# Arabidopsis thaliana rRNA biogenesis protein RRP5 (RRP5)

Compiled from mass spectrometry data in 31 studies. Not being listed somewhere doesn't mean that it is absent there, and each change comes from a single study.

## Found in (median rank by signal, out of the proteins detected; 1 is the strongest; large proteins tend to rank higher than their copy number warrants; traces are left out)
  cell suspension culture	rank 1400 of 4800 (1 study)
  root	rank 1900 of 6600 (5 studies, 120 to 3800)
  cultured cells	rank 1400 of 3500 (3 studies, 1400 to 2500)
  mature pollen	rank 1700 of 3700 (1 study)
  shoot	rank 2100 of 5200 (2 studies, 180 to 4000)
  whole plant	rank 3200 of 6500 (3 studies, 3200 to 3400)
  seedling	rank 2900 of 5400 (4 studies, 1600 to 3200)
  leaf	rank 2600 of 4300 (1 study)
  seed	rank 4300 of 7800 (1 study)

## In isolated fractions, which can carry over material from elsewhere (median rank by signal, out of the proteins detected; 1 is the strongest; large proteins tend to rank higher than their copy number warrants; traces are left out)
  leaf, cell wall	rank 120 of 2300 (1 study)
  inflorescence, nuclei-enriched extract	rank 350 of 3200 (1 study)
  root, plasma membrane	rank 590 of 4800 (1 study)
  leaf nuclei, nuclear extract	rank 400 of 1600 (1 study)
  cultured cells, clathrin-coated vesicles	rank 940 of 3400 (1 study)

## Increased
  phosphate vs phosphate-starved, in Arabidopsis thaliana suspension cell cultures: 2.8× (n=4)
  phosphite vs phosphate-starved, in Arabidopsis thaliana suspension cell cultures: 2× (n=4)
  imbibed (48 h) vs after-ripened seeds, monosomal fraction, in seeds of Arabidopsis thaliana accession Col-0: 6.2× (n=3)
  imbibed (48 h) vs freshly harvested seeds, polysomal fraction, in seeds of Arabidopsis thaliana accession Col-0: 10× (n=3)
  72 h white light vs 0 h (etiolated), in whole seedlings of Arabidopsis thaliana Col-0 grown 3 days in the dark: 1.7× (n=3)
  150 mM NaCl for 2 days vs untreated, in Col-0, in seedlings of Arabidopsis thaliana Col-0: 1.6× (n=3)

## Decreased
  Cvi-0 vs Col-0, imbibed seeds, monosomal fraction, in seeds of Arabidopsis thaliana accession Cvi-0 vs seeds of Arabidopsis thaliana accession Col-0: 14× (n=3)
  Cvi-0 vs Col-0, imbibed seeds, polysomal fraction, in seeds of Arabidopsis thaliana accession Cvi-0 vs seeds of Arabidopsis thaliana accession Col-0: 7.2× (n=3)
  light-grown vs dark-grown, in Arabidopsis thaliana cell suspension cultures: 1.8× (n=4)
  nitrogen starvation vs control with nitrogen, in Arabidopsis thaliana Col-0 plants: 3.2× (n=4)
  nitrogen starvation vs control with nitrogen, in atg5 knockout, in Arabidopsis thaliana plants: 1.8× (n=4)
  nitrogen starvation vs control with nitrogen, in atg7 knockout, in Arabidopsis thaliana plants: 5.8× (n=4)
  nitrogen starvation vs control with nitrogen, in atg8 nine-gene mutant, in Arabidopsis thaliana plants: 5.9× (n=4)

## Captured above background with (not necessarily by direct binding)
  FUL-GFP pull-down vs control anti-GFP IP without FUL-GFP, in anti-GFP immunoprecipitates from nuclei of inflorescence meristems of Arabidopsis thaliana 35S:AP1-GR ap1 cal plants: quantified only in IM FUL-GFP IP (n=2)
  TRB1-GFP pull-down vs EDS1-GFP background control, in anti-GFP pull-downs from nuclei-enriched extracts of leaves of transgenic Arabidopsis thaliana plants: 3× (n=3)
  TRB3-GFP pull-down vs EDS1-GFP background control, in anti-GFP pull-downs from nuclei-enriched extracts of leaves of transgenic Arabidopsis thaliana plants: 3.5× (n=3)
  FUL-GFP pull-down vs control anti-GFP IP without FUL-GFP, in anti-GFP immunoprecipitates from nuclei of stage 12-16 pistils of Arabidopsis thaliana: quantified only in Pistil FUL-GFP IP (n=3)
  VRN1-FLAG line #24 IP vs IP in wild type without the transgene, in anti-FLAG immunoprecipitates from crosslinked nuclei of Arabidopsis thaliana seedlings: 20× (n=2)
  VRN1-FLAG line #37 IP vs IP in wild type without the transgene, in anti-FLAG immunoprecipitates from crosslinked nuclei of Arabidopsis thaliana seedlings: 33× (n=2)
  TurboID-ROP6 pull-down vs TurboID-YFP alone, both IAA-treated, in streptavidin pull-downs from 7-day-old Arabidopsis thaliana seedlings expressing TurboID-Venus-ROP6 vs streptavidin pull-downs from 7-day-old Arabidopsis thaliana seedlings expressing TurboID-YFP: 7.6× (n=3)
  5PCP-InsP5 bead pull-down vs control beads, in shoots of 3-week-old Arabidopsis thaliana seedlings: quantified only in InsP7 analog beads (n=2)